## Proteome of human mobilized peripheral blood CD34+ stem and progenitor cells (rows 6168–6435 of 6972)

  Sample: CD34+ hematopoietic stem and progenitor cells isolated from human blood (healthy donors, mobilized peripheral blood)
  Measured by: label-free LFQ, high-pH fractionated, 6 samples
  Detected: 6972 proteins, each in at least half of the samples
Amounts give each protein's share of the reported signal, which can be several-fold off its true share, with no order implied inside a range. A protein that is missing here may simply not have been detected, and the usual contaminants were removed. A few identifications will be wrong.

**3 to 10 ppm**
Mitochondrial potassium channel ATP-binding subunit (ABCB8) [Q9NUT2]; Disintegrin and metalloproteinase domain-containing protein 12 (ADAM12) [O43184]; Disintegrin and metalloproteinase domain-containing protein 9 (ADAM9) [Q13443]; Beta-adducin (ADD2) [P35612]; Activity-dependent neuroprotector homeobox protein 2 (ADNP2) [Q6IQ32]; Alpha-1,2-mannosyltransferase ALG9 (ALG9) [Q9H6U8]; Anillin (ANLN) [Q9NQW6]; AP-4 complex subunit epsilon-1 (AP4E1) [Q9UPM8]; AP-4 complex subunit mu-1 (AP4M1) [O00189]; AP-5 complex subunit sigma-1 (AP5S1) [Q9NUS5]; Aprataxin and PNK-like factor (APLF) [Q8IW19]; AT-rich interactive domain-containing protein 3B (ARID3B) [Q8IVW6]; Armadillo repeat-containing protein 5 (ARMC5) [Q96C12]; Armadillo-like helical domain-containing protein 3 (ARMH3) [Q5T2E6]; ATP synthase mitochondrial F1 complex assembly factor 2 (ATPAF2) [Q8N5M1]; Transcription regulator protein BACH2 (BACH2) [Q9BYV9]; Bcl-2 homologous antagonist/killer (BAK1) [Q16611]; Baculoviral IAP repeat-containing protein 2 (BIRC2) [Q13490]; Biogenesis of lysosome-related organelles complex 1 subunit 6 (BLOC1S6) [Q9UL45].
BCL2/adenovirus E1B 19 kDa protein-interacting protein 2 (BNIP2) [Q12982]; BCL2/adenovirus E1B 19 kDa protein-interacting protein 3-like (BNIP3L) [O60238]; Uncharacterized protein C16orf86 (C16orf86) [Q6ZW13]; Uncharacterized protein C1orf21 (C1orf21) [Q9H246]; UPF0538 protein C2orf76 (C2orf76) [Q3KRA6]; CDK5 and ABL1 enzyme substrate 1 (CABLES1) [Q8TDN4]; Calcium/calmodulin-dependent protein kinase type 1 (CAMK1) [Q14012]; Caspase recruitment domain-containing protein 16 (CARD16) [Q5EG05]; Caskin-2 (CASKIN2) [Q8WXE0]; Coiled-coil domain-containing protein 28A (CCDC28A) [Q8IWP9]; Centrosomal protein CCDC61 (CCDC61) [Q9Y6R9]; Coiled-coil domain-containing protein 9B (CCDC9B) [Q6ZUT6]; Complement component C1q receptor (CD93) [Q9NPY3]; Centromere protein N (CENPN) [Q96H22]; Centrosomal protein of 44 kDa (CEP44) [Q9C0F1]; Properdin (CFP) [P27918]; Rab proteins geranylgeranyltransferase component A 1 (CHM) [P24386]; Dual specificity protein kinase CLK1 (CLK1) [P49759]; Cytochrome c oxidase assembly factor 1 homolog (COA1) [Q9GZY4].
Collagen alpha-6(VI) chain (COL6A6) [A6NMZ7]; Casein kinase I isoform gamma-3 (CSNK1G3) [Q9Y6M4]; ATP-dependent DNA helicase DDX11 (DDX11) [Q96FC9]; Disks large homolog 3 (DLG3) [Q92796]; DnaJ homolog subfamily A member 4 (DNAJA4) [Q8WW22]; Dynein axonemal light chain 1 (DNAL1) [Q4LDG9]; DNL-type zinc finger protein (DNLZ) [Q5SXM8]; Dual specificity protein phosphatase 19 (DUSP19) [Q8WTR2]; Dynein light chain Tctex-type 3 (DYNLT3) [P51808]; Dual specificity tyrosine-phosphorylation-regulated kinase 1B (DYRK1B) [Q9Y463]; Receptor-binding cancer antigen expressed on SiSo cells (EBAG9) [O00559]; Protein ecdysoneless homolog (ECD) [O95905]; EEF1A lysine methyltransferase 1 (EEF1AKMT1) [Q8WVE0]; Zinc phosphodiesterase ELAC protein 1 (ELAC1) [Q9H777]; Embigin (EMB) [Q6PCB8]; ERC protein 2 (ERC2) [O15083]; ETS domain-containing transcription factor ERF (ERF) [P50548]; Fatty-acid amide hydrolase 1 (FAAH) [O00519]; Acyl-CoA (8-3)-desaturase (FADS1) [O60427].
Acyl-CoA 6-desaturase (FADS2) [O95864]; Protein FAM8A1 (FAM8A1) [Q9UBU6]; Fatty acyl-CoA reductase 1 (FAR1) [Q8WVX9]; F-box/LRR-repeat protein 19 (FBXL19) [Q6PCT2]; F-box only protein 30 (FBXO30) [Q8TB52]; FGGY carbohydrate kinase domain-containing protein (FGGY) [Q96C11]; Forkhead box protein O3 (FOXO3) [O43524]; Tyrosine-protein kinase Fyn (FYN) [P06241]; Polypeptide N-acetylgalactosaminyltransferase 6 (GALNT6) [Q8NCL4]; GATA zinc finger domain-containing protein 1 (GATAD1) [Q8WUU5]; GTP cyclohydrolase 1 feedback regulatory protein (GCHFR) [P30047]; GDP-D-glucose phosphorylase 1 (GDPGP1) [Q6ZNW5]; Gem-associated protein 8 (GEMIN8) [Q9NWZ8]; GTPase IMAP family member 6 (GIMAP6) [Q6P9H5]; Glioma pathogenesis-related protein 1 (GLIPR1) [P48060]; Guanine nucleotide-binding protein G(I)/G(S)/G(O) subunit gamma-11 (GNG11) [P61952]; N-acetylglucosamine-1-phosphotransferase subunit gamma (GNPTG) [Q9UJJ9]; Platelet glycoprotein Ib beta chain (GP1BB) [P13224]; Vasculin (GPBP1) [Q86WP2].
G protein-regulated inducer of neurite outgrowth 3 (GPRIN3) [Q6ZVF9]; G-protein-signaling modulator 2 (GPSM2) [P81274]; GRB2-related adapter protein 2 (GRAP2) [O75791]; G protein-coupled receptor kinase 3 (GRK3) [P35626]; Glutathione S-transferase theta-1 (GSTT1) [P30711]; Glycophorin-C (GYPC) [P04921]; Histone H2B type 1-K (H2BC12/H2BC12L) [O60814]; Small RNA 2'-O-methyltransferase (HENMT1) [Q5T8I9]; Heparan-alpha-glucosaminide N-acetyltransferase (HGSNAT) [Q68CP4]; Protein HIDE1 (HIDE1) [A8MVS5]; 4-hydroxyphenylpyruvate dioxygenase-like protein (HPDL) [Q96IR7]; Inactive hydroxysteroid dehydrogenase-like protein 1 (HSDL1) [Q3SXM5]; Probable gluconokinase (IDNK) [Q5T6J7]; Insulin-like growth factor-binding protein 2 (IGFBP2) [P18065]; Insulin-like growth factor-binding protein 7 (IGFBP7) [Q16270]; Immunoglobulin heavy constant alpha 1 (IGHA1) [P01876]; Immunoglobulin heavy constant gamma 3 (IGHG3) [P01860]; Inhibitor of nuclear factor kappa-B kinase subunit epsilon (IKBKE) [Q14164]; Interleukin-1 receptor accessory protein (IL1RAP) [Q9NPH3].
Protein Jade-1 (JADE1) [Q6IE81]; Protein Jade-3 (JADE3) [Q92613]; Protein Jumonji (JARID2) [Q92833]; Jerky protein homolog-like (JRKL) [Q9Y4A0]; Histone acetyltransferase KAT6B (KAT6B) [Q8WYB5]; Lysine-specific demethylase 4B (KDM4B) [O94953]; KH domain-containing, RNA-binding, signal transduction-associated protein 3 (KHDRBS3) [O75525]; Uncharacterized protein KIAA0513 (KIAA0513) [O60268]; Kinesin-like protein KIF21A (KIF21A) [Q7Z4S6]; Kinesin heavy chain isoform 5A (KIF5A) [Q12840]; Krueppel-like factor 13 (KLF13) [Q9Y2Y9]; Kelch domain-containing protein 4 (KLHDC4) [Q8TBB5]; Kelch-like protein 36 (KLHL36) [Q8N4N3]; Histone-lysine N-methyltransferase KMT5B (KMT5B) [Q4FZB7]; KICSTOR complex protein kaptin (KPTN) [Q9Y664]; Leukocyte receptor cluster member 1 (LENG1) [Q96BZ8]; Leukocyte receptor cluster member 9 (LENG9) [Q96B70]; Leukocyte immunoglobulin-like receptor subfamily B member 1 (LILRB1) [Q8NHL6]; LIX1-like protein (LIX1L) [Q8IVB5].
Protein LRATD2 (LRATD2) [Q96KN1]; Endoplasmic reticulum mannosyl-oligosaccharide 1,2-alpha-mannosidase (MAN1B1) [Q9UKM7]; Microtubule-associated protein 1 light chain 3 beta (MAP1LC3B/MAP1LC3B2) [Q9GZQ8]; Mitogen-activated protein kinase kinase kinase 1 (MAP3K1) [Q13233]; Calcium uniporter regulatory subunit MCUb, mitochondrial (MCUB) [Q9NWR8]; 12S rRNA N(4)-cytidine methyltransferase METTL15 (METTL15) [A6NJ78]; MICAL-like protein 2 (MICALL2) [Q8IY33]; Ubiquitin carboxyl-terminal hydrolase MINDY-1 (MINDY1) [Q8N5J2]; Misshapen-like kinase 1 (MINK1) [Q8N4C8]; E3 ubiquitin-protein ligase makorin-1 (MKRN1) [Q9UHC7]; Max-like protein X (MLX) [Q9UH92]; Mortality factor 4-like protein 2 (MORF4L2) [Q15014]; Macrophage-expressed gene 1 protein (MPEG1) [Q2M385]; Small ribosomal subunit protein bS18m (MRPS18C) [Q9Y3D5]; Myb/SANT-like DNA-binding domain-containing protein 4 (MSANTD4) [Q8NCY6]; Myotubularin-related protein 10 (MTMR10) [Q9NXD2]; Peptide chain release factor 1, mitochondrial (MTRF1) [O75570]; Methionine synthase reductase (MTRR) [Q9UBK8]; Nucleus accumbens-associated protein 2 (NACC2) [Q96BF6].
Nuclear distribution protein nudE-like 1 (NDEL1) [Q9GZM8]; NADH dehydrogenase (ubiquinone) complex I, assembly factor 6 (NDUFAF6) [Q330K2]; E3 ubiquitin-protein ligase NEDD4-like (NEDD4L) [Q96PU5]; Endonuclease 8-like 2 (NEIL2) [Q969S2]; Sialidase-1 (NEU1) [Q99519]; NHS-like protein 3 (NHSL3) [Q9P206]; NACHT, LRR and PYD domains-containing protein 2 (NLRP2) [Q9NX02]; Putative nucleoside diphosphate kinase (NME2P1) [O60361]; Nicotinamide/nicotinic acid mononucleotide adenylyltransferase 1 (NMNAT1) [Q9HAN9]; Nicotinamide riboside kinase 1 (NMRK1) [Q9NWW6]; Glycylpeptide N-tetradecanoyltransferase 2 (NMT2) [O60551]; Nitric oxide-associated protein 1 (NOA1) [Q8NC60]; Nucleolar protein 4-like (NOL4L) [Q96MY1]; BOS complex subunit NOMO1 (NOMO1) [Q15155]; Nucleolar and spindle-associated protein 1 (NUSAP1) [Q9BXS6]; Optic atrophy 3 protein (OPA3) [Q9H6K4]; PPP2R1A-PPP2R2A-interacting phosphatase regulator 1 (PABIR1) [Q96E09]; Protein kinase C and casein kinase substrate in neurons protein 1 (PACSIN1) [Q9BY11]; Paladin (PALD1) [Q9ULE6].
Pyruvate carboxylase, mitochondrial (PC) [P11498]; Programmed cell death protein 7 (PDCD7) [Q8N8D1]; All trans-polyprenyl-diphosphate synthase PDSS2 (PDSS2) [Q86YH6]; PDZ domain-containing protein 11 (PDZD11) [Q5EBL8]; Pyroglutamyl-peptidase 1 (PGPEP1) [Q9NXJ5]; PHD finger protein 1 (PHF1) [O43189]; Phosphatidylinositol 4-phosphate 5-kinase type-1 gamma (PIP5K1C) [O60331]; Membrane-associated phosphatidylinositol transfer protein 1 (PITPNM1) [O00562]; Pleckstrin homology domain-containing family O member 1 (PLEKHO1) [Q53GL0]; Phospholipid scramblase 1 (PLSCR1) [O15162]; Patatin-like phospholipase domain-containing protein 2 (PNPLA2) [Q96AD5]; Centrosomal protein POC5 (POC5) [Q8NA72]; GDP-fucose protein O-fucosyltransferase 2 (POFUT2) [Q9Y2G5]; DNA polymerase delta subunit 4 (POLD4) [Q9HCU8]; Inositol hexakisphosphate and diphosphoinositol-pentakisphosphate kinase 1 (PPIP5K1) [Q6PFW1]; Serine/threonine-protein phosphatase 2B catalytic subunit gamma isoform (PPP3CC) [P48454]; Perforin-1 (PRF1) [P14222]; Glutaminyl-peptide cyclotransferase-like protein (QPCTL) [Q9NXS2]; Ras-related protein Rab-12 (RAB12) [Q6IQ22].
Ras-related protein Rab-33A (RAB33A) [Q14088]; DNA repair protein RAD51 homolog 3 (RAD51C) [O43502]; RNA guanine-N7 methyltransferase activating subunit (RAMAC) [Q9BTL3]; Ran guanine nucleotide release factor (RANGRF) [Q9HD47]; Receptor expression-enhancing protein 4 (REEP4) [Q9H6H4]; Rho-related GTP-binding protein RhoB (RHOB) [P62745]; Ras and Rab interactor-like protein (RINL) [Q6ZS11]; Required for meiotic nuclear division protein 1 homolog (RMND1) [Q9NWS8]; E3 ubiquitin-protein ligase RNF181 (RNF181) [Q9P0P0]; E3 ubiquitin-protein ligase NRDP1 (RNF41) [Q9H4P4]; Protein rogdi homolog (ROGDI) [Q9GZN7]; Protein SCAI (SCAI) [Q8N9R8]; Secretory carrier-associated membrane protein 4 (SCAMP4) [Q969E2]; P-selectin (SELP) [P16109]; Histone-lysine N-methyltransferase SETD7 (SETD7) [Q8WTS6]; Swi5-dependent recombination DNA repair protein 1 homolog (SFR1) [Q86XK3]; SH3 domain-binding glutamic acid-rich-like protein 2 (SH3BGRL2) [Q9UJC5]; Histone RNA hairpin-binding protein (SLBP) [Q14493]; Solute carrier family 2, facilitated glucose transporter member 1 (SLC2A1) [P11166].
Zinc transporter ZIP11 (SLC39A11) [Q8N1S5]; Mothers against decapentaplegic homolog 3 (SMAD3) [P84022]; Sorting nexin-8 (SNX8) [Q9Y5X2]; Spindle and centriole-associated protein 1 (SPICE1) [Q8N0Z3]; Spindlin interactor and repressor of chromatin-binding protein (SPINDOC) [Q9BUA3]; SPRY domain-containing protein 7 (SPRYD7) [Q5W111]; Serine racemase (SRR) [Q9GZT4]; Serine/threonine-protein kinase 32C (STK32C) [Q86UX6]; Serine/threonine-protein kinase 33 (STK33) [Q9BYT3]; Syntaxin-16 (STX16) [O14662]; Transcription initiation factor TFIID subunit 8 (TAF8) [Q7Z7C8]; TBC1 domain family member 20 (TBC1D20) [Q96BZ9]; Transcription elongation factor A protein 2 (TCEA2) [Q15560]; Tudor and KH domain-containing protein (TDRKH) [Q9Y2W6]; Poly(A) RNA polymerase GLD2 (TENT2) [Q6PIY7]; Telomeric repeat-binding factor 1 (TERF1) [P54274]; Protein-tyrosine sulfotransferase 2 (TPST2) [O60704]; Targeting protein for Xklp2 (TPX2) [Q9ULW0]; Zinc finger protein RFP (TRIM27) [P14373].
TSC22 domain family protein 2 (TSC22D2) [O75157]; TELO2-interacting protein 2 (TTI2) [Q6NXR4]; S-adenosyl-L-methionine-dependent tRNA 4-demethylwyosine synthase TYW1 (TYW1) [Q9NV66]; Ubiquitin-conjugating enzyme E2 variant 3 (UEVLD) [Q8IX04]; Serine/threonine-protein kinase ULK3 (ULK3) [Q6PHR2]; Uridine phosphorylase 1 (UPP1) [Q16831]; Histone demethylase UTY (UTY) [O14607]; WD repeat-containing protein 47 (WDR47) [O94967]; WD repeat-containing protein 76 (WDR76) [Q9H967]; WD repeat, SAM and U-box domain-containing protein 1 (WDSUB1) [Q8N9V3]; Serine/threonine-protein kinase WNK2 (WNK2) [Q9Y3S1]; Xaa-Pro aminopeptidase 3 (XPNPEP3) [Q9NQH7]; YY1-associated factor 2 (YAF2) [Q8IY57]; Protein YIF1B (YIF1B) [Q5BJH7]; Probable splicing factor YJU2B (YJU2B) [P13994]; Zinc finger BED domain-containing protein 3 (ZBED3) [Q96IU2]; Zinc finger and BTB domain-containing protein 2 (ZBTB2) [Q8N680]; Transcriptional regulator Kaiso (ZBTB33) [Q86T24]; Zinc finger CCCH domain-containing protein 10 (ZC3H10) [Q96K80].
Zinc finger CCCH domain-containing protein 8 (ZC3H8) [Q8N5P1]; Zinc finger protein ZFAT (ZFAT) [Q9P243]; Zinc finger Y-chromosomal protein (ZFY) [P08048]; Zinc finger protein 134 (ZNF134) [P52741]; Zinc finger protein 250 (ZNF250) [P15622]; Zinc finger protein 276 (ZNF276) [Q8N554]; Zinc finger protein 3 (ZNF3) [P17036]; Zinc finger protein 324A (ZNF324) [O75467]; Zinc finger protein 358 (ZNF358) [Q9NW07]; Zinc finger protein 385A (ZNF385A) [Q96PM9]; Zinc finger protein 385D (ZNF385D) [Q9H6B1]; Zinc finger protein 397 (ZNF397) [Q8NF99]; Zinc finger protein 511 (ZNF511) [Q8NB15]; Zinc finger protein 593 (ZNF593) [O00488]; Zinc finger protein 616 (ZNF616) [Q08AN1]; Zinc finger protein 654 (ZNF654) [Q8IZM8]; Zinc finger protein 708 (ZNF708) [P17019]; Zinc finger protein 709 (ZNF709) [Q8N972]; Zinc finger protein 792 (ZNF792) [Q3KQV3].
Zinc finger HIT domain-containing protein 1 (ZNHIT1) [O43257]; Zinc finger SWIM domain-containing protein 8 (ZSWIM8) [A7E2V4].

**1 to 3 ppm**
AP-3 complex subunit mu-2 (AP3M2) [P53677]; ADP-ribosylation factor-like protein 6 (ARL6) [Q9H0F7]; Nuclear nucleic acid-binding protein C1D (C1D) [Q13901]; Cyclin-T2 (CCNT2) [O60583]; 7-dehydrocholesterol reductase (DHCR7) [Q9UBM7]; Dehydrogenase/reductase SDR family member 13 (DHRS13) [Q6UX07]; Probable E3 ubiquitin-protein ligase DTX3 (DTX3) [Q8N9I9]; Forkhead box protein J2 (FOXJ2) [Q9P0K8]; Erythroid transcription factor (GATA1) [P15976]; Histone deacetylase 8 (HDAC8) [Q9BY41]; Leucine-rich repeat-containing protein 45 (LRRC45) [Q96CN5]; Mediator of RNA polymerase II transcription subunit 28 (MED28) [Q9H204]; Protein-L-histidine N-pros-methyltransferase (METTL9) [Q9H1A3]; NAD-capped RNA hydrolase NUDT12 (NUDT12) [Q9BQG2]; Phosphoinositide 3-kinase regulatory subunit 6 (PIK3R6) [Q5UE93]; Serine/threonine-protein kinase 17B (STK17B) [O94768]; Ubiquitin carboxyl-terminal hydrolase 38 (USP38) [Q8NB14]; Vacuolar protein sorting-associated protein 54 (VPS54) [Q9P1Q0]; Zinc finger protein 3 homolog (ZFP3) [Q96NJ6].